Prostaglandin E synthase 3 (Ptges3), Rattus norvegicus

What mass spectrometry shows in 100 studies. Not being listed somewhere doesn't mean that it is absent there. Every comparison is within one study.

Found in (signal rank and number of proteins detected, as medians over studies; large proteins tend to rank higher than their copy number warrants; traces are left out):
testis	no. 72 of 3000 (4 studies, 41 to 100)
PC12 cells	no. 130 of 3600 (3 studies, 110 to 520)
spleen	no. 180 of 2600 (1 study)
cultured neuronal cells	no. 290 of 6300 (1 study)
RCS cells	no. 220 of 3400 (1 study)
astrocytes	no. 210 of 2200 (2 studies, 200 to 210)
cortical neurons	no. 260 of 3300 (2 studies, 220 to 300)
INS-1E cells	no. 380 of 6300 (2 studies, 320 to 440)
heart primordium	no. 420 of 7200 (1 study)
lung	no. 360 of 5100 (3 studies, 310 to 530)
thymus	no. 320 of 3800 (1 study)
submandibular gland	no. 390 of 4700 (1 study)
C6 cells	no. 200 of 1100 (2 studies, 190 to 200)
trigeminal ganglion	no. 440 of 4800 (1 study)
primitive heart tube	no. 560 of 7100 (1 study)
cerebral cortex	no. 430 of 3900 (1 study)
cardiomyocytes	no. 430 of 3500 (4 studies, 350 to 560)
ovary	no. 370 of 2400 (1 study)
bone marrow mesenchymal stromal cells	no. 680 of 7300 (1 study)
atrial cardiomyocytes	no. 540 of 4400 (1 study)
frontal cortex	no. 630 of 5800 (2 studies, 330 to 930)
retina	no. 220 of 690 (1 study)
ependymal cells	no. 290 of 1100 (1 study)
brain	no. 470 of 3000 (8 studies, middle half 360 to 890)
INS-1 cells	no. 630 of 5000 (1 study)
kidney	no. 560 of 4000 (6 studies, 300 to 2100)
lateral septum	no. 560 of 3800 (1 study)
medial amygdala	no. 660 of 4500 (1 study)
nucleus accumbens	no. 760 of 5900 (2 studies, 390 to 1100)
primary hepatocytes	no. 460 of 2200 (1 study)
NR8383 cells	no. 600 of 3700 (2 studies, 380 to 820)
spermatids	no. 640 of 4200 (1 study)
spinal cord	no. 780 of 5500 (4 studies, 340 to 1200)
bronchoalveolar lavage fluid	no. 350 of 1100 (1 study)
liver	no. 620 of 3300 (12 studies, middle half 400 to 850)
oligodendrocyte precursor cells	no. 640 of 3400 (1 study)
hippocampus	no. 730 of 4200 (10 studies, middle half 520 to 900)
cardiac fibroblasts	no. 600 of 2800 (1 study)
neocortex	no. 650 of 3300 (1 study)
right atrium	no. 890 of 5700 (1 study)
kidney tubules	no. 920 of 5900 (1 study)
muscle	no. 470 of 1400 (1 study)
colon	no. 530 of 1800 (1 study)
right ventricle	no. 710 of 3200 (2 studies, 410 to 1000)
skeletal muscle	no. 650 of 2600 (2 studies, 490 to 810)
left atrium	no. 1000 of 5600 (1 study)
INS-1 832/13 cells	no. 790 of 3200 (1 study)
spinal dorsal horn	no. 630 of 1700 (1 study)
spermatocytes	no. 1000 of 4300 (1 study)
NR8383 macrophages	no. 560 of 1300 (1 study)
heart	no. 800 of 2100 (9 studies, middle half 630 to 1100)
left ventricle	no. 1300 of 5400 (1 study)
visual cortex	no. 820 of 1900 (1 study)
heart left ventricle	no. 1100 of 3300 (4 studies, 740 to 1700)
glomerulus	no. 1700 of 6200 (1 study)
Sertoli cells	no. 1500 of 4400 (1 study)
medial prefrontal cortex	no. 1500 of 4500 (1 study)
R28 cells	no. 1500 of 4200 (1 study)
blood	no. 860 of 1400 (1 study)
urine	no. 1100 of 1900 (1 study)
heart ventricle	no. 1400 of 2100 (1 study)
cardiomyocyte-neuron co-culture	no. 1500 of 2500 (1 study)
neurointermediate lobe of pituitary	no. 2800 of 7400 (2 studies, 2000 to 3500)
cerebellar white matter	no. 3000 of 4900 (1 study)
cerebellum molecular layer	no. 3100 of 5100 (1 study)

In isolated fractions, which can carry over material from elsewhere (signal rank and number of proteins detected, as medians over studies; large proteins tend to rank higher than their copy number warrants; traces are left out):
INS-1E cells, cytoplasm	no. 100 of 6800 (1 study)
cultured neuronal cells, culture medium	no. 310 of 2900 (1 study)
outer renal cortex, depleted of abundant proteins	no. 420 of 1500 (1 study)
spermatids, manchette	no. 460 of 1700 (1 study)
juxtamedullary renal cortex, depleted of abundant proteins	no. 430 of 1500 (1 study)
frontal cortex, synaptosomes	no. 1300 of 6700 (1 study)
INS-1E cells, membranes	no. 1800 of 9300 (1 study)
L6 myoblasts, membranes	no. 1600 of 6200 (1 study)

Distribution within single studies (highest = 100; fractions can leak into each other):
testis 100, liver 38, spleen 36, brain 30, down to skeletal muscle 13
testis 100, kidney 24, lung 21, skeletal muscle 14
testis 100, brain 34, liver 31, kidney 31
fractions of INS-1E cells: cytoplasm 100, whole 24, membranes 4, nucleus 2

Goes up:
membrane-enriched fraction of rat L6 myoblast cell line differentiated into myotubes; 3 days of differentiation vs undifferentiated myoblasts: 1.6× (n=3)
membrane-enriched fraction of rat L6 myoblast cell line differentiated into myotubes; 7-day myotubes vs undifferentiated myoblasts: 1.9× (n=3)

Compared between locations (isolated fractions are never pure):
Rattus norvegicus INS-1E cells; cytoplasm vs total lysate: 2.7× higher (n=3)
Rattus norvegicus INS-1E cells; membrane fraction vs total lysate: 8.1× lower (n=3)
Rattus norvegicus INS-1E cells; nucleus vs total lysate: 16× lower (n=3)
Rattus norvegicus; skeletal muscle vs liver, both fresh frozen: 3.1× lower (n=4)
Rattus norvegicus; leg muscle vs kidney: 1.6× lower (n=4)
Rattus norvegicus; testis vs liver, both fresh frozen: 3.7× higher (n=4)
Rattus norvegicus; testis vs kidney: 4.3× higher (n=4)
Rattus norvegicus; testis vs liver: 2.5× higher (n=3)

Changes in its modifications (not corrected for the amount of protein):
S151 phosphorylation (P83868): rat cardiac cells in an in vitro model of myocardial hypertrophy and fibrosis; myocardial hypertrophy and fibrosis model vs control: 2.9× higher (n=3)